## Metabolites in cecal contents of 12-week-old germ-free mice

Cecal contents were taken from female and male germ-free mice, which have no gut bacteria, fed a standard autoclaved grain-based chow. Without microbes, dietary compounds that bacteria normally ferment reach the cecum intact. Polar metabolites were measured by targeted HILIC LC-MS in negative mode.

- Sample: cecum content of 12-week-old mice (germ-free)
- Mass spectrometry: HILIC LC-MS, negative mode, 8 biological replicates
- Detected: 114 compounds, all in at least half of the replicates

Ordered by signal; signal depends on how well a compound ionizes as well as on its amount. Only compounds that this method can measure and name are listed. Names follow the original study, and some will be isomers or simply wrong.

| rank | metabolite | found in |
| --- | --- | --- |
| 1 | Glutamic acid | 8/8 |
| 2 | Threonine | 8/8 |
| 3 | Glutamine | 8/8 |
| 4 | Sorbitol | 8/8 |
| 5 | Allantoin | 8/8 |
| 6 | Arginine | 8/8 |
| 7 | Serine | 8/8 |
| 8 | Xanthine | 8/8 |
| 9 | Asparagine | 8/8 |
| 10 | Azelaic acid | 8/8 |
| 11 | Uridine | 8/8 |
| 12 | Glucose | 8/8 |
| 13 | Arabitol | 8/8 |
| 14 | Taurine | 8/8 |
| 15 | Inosine | 8/8 |
| 16 | N-Acetylalanine | 8/8 |
| 17 | Histidine | 8/8 |
| 18 | Pyroglutamic acid | 8/8 |
| 19 | N-Acetylmethionine | 8/8 |
| 20 | Aspartic acid | 8/8 |
| 21 | Thymidine | 8/8 |
| 22 | Guanosine | 8/8 |
| 23 | Hypoxanthine | 8/8 |
| 24 | N-Acetylserine | 8/8 |
| 25 | Shikimic acid | 8/8 |
| 26 | Suberic acid | 8/8 |
| 27 | Corticosterone | 8/8 |
| 28 | Urocanic acid | 8/8 |
| 29 | Tyrosine | 8/8 |
| 30 | Uric acid | 8/8 |
| 31 | Adenosine | 8/8 |
| 32 | Raffinose | 8/8 |
| 33 | Gulonic acid gamma-lactone | 8/8 |
| 34 | Ornithine | 8/8 |
| 35 | Ophthalmic acid | 8/8 |
| 36 | Succinic acid | 8/8 |
| 37 | Cytidine | 8/8 |
| 38 | Leucine | 8/8 |
| 39 | Stachyose | 8/8 |
| 40 | Glucuronic acid | 8/8 |
| 41 | Deoxyuridine | 8/8 |
| 42 | 4-Hydroxyproline | 8/8 |
| 43 | Pyridoxal | 8/8 |
| 44 | Uracil | 8/8 |
| 45 | Methionine | 8/8 |
| 46 | Gluconic acid | 8/8 |
| 47 | Methyl beta-D-galactoside | 8/8 |
| 48 | 3-Methylpyruvic acid | 8/8 |
| 49 | N-Acetyllysine | 8/8 |
| 50 | 2,6-Diaminoheptanedioic acid | 8/8 |
| 51 | 3-Hydroxybutyric acid | 8/8 |
| 52 | N-Acetylglucosaminylamine | 8/8 |
| 53 | Trehalose | 8/8 |
| 54 | Alanine | 8/8 |
| 55 | Lysine | 8/8 |
| 56 | Tryptophan | 8/8 |
| 57 | Glutaric acid | 8/8 |
| 58 | Quinaldic acid | 8/8 |
| 59 | Xanthosine | 8/8 |
| 60 | Docosahexaenoic acid | 8/8 |
| 61 | Creatine | 8/8 |
| 62 | N-Acetylglucosamine | 8/8 |
| 63 | N-Acetyltryptophan | 8/8 |
| 64 | Itaconic acid | 8/8 |
| 65 | Adipic acid | 8/8 |
| 66 | N-Acetylleucine | 8/8 |
| 67 | Citrulline | 8/8 |
| 68 | Guanine | 8/8 |
| 69 | Coumaric acid | 8/8 |
| 70 | Deoxycytidine | 8/8 |
| 71 | 4-Acetamidobutanoic acid | 8/8 |
| 72 | N-Methylglutamic acid | 8/8 |
| 73 | N-Formylmethionine | 8/8 |
| 74 | Glucosamine | 8/8 |
| 75 | Pimelic acid | 8/8 |
| 76 | trans-Aconitic acid | 8/8 |
| 77 | Indolepyruvic acid | 8/8 |
| 78 | N-Acetylglutamic acid | 8/8 |
| 79 | N-Acetylcysteine | 8/8 |
| 80 | Pantothenic acid | 8/8 |
| 81 | Adenine | 8/8 |
| 82 | Glucosamine 6-phosphate | 8/8 |
| 83 | 6-Hydroxynicotinic acid | 8/8 |
| 84 | Ketoleucine | 8/8 |
| 85 | 4-Hydroxybenzoic acid | 8/8 |
| 86 | Anthranilic acid | 8/8 |
| 87 | N-Acetylaspartic acid | 8/8 |
| 88 | 2,4-Dihydroxyacetophenone | 8/8 |
| 89 | N-Acetylphenylalanine | 8/8 |
| 90 | Fucose | 8/8 |
| 91 | Carnosine | 8/8 |
| 92 | 5-Hydroxylysine | 8/8 |
| 93 | Nicotinic acid | 8/8 |
| 94 | Indoleacetic acid | 8/8 |
| 95 | Orotic acid | 8/8 |
| 96 | Anserine | 8/8 |
| 97 | 3-Dehydroshikimic acid | 8/8 |
| 98 | Maleic acid | 8/8 |
| 99 | 3-(2-Hydroxyphenyl)propanoic acid | 8/8 |
| 100 | Pterin | 7/8 |
| 101 | Cysteic acid | 7/8 |
| 102 | Hippuric acid | 8/8 |
| 103 | 10-Hydroxydecanoic acid | 8/8 |
| 104 | S-Adenosylhomocysteine | 7/8 |
| 105 | Cystathionine | 8/8 |
| 106 | 5-Hydroxytryptophan | 8/8 |
| 107 | 2-Oxoglutaric acid | 8/8 |
| 108 | Cortisol | 7/8 |
| 109 | Sabinic acid | 6/8 |
| 110 | UMP | 5/8 |
| 111 | Riboflavin | 5/8 |
| 112 | TMP | 5/8 |
| 113 | O-Phosphoserine | 4/8 |
| 114 | Biotin | 4/8 |

Amino acids such as glutamate, threonine, glutamine, arginine and serine lead the list. Diet-derived carbohydrates are also present, including the sugar alcohols sorbitol and arabitol, which rank high, and the plant oligosaccharides raffinose and stachyose. Gut bacteria normally ferment these compounds, so they can build up in the germ-free cecum.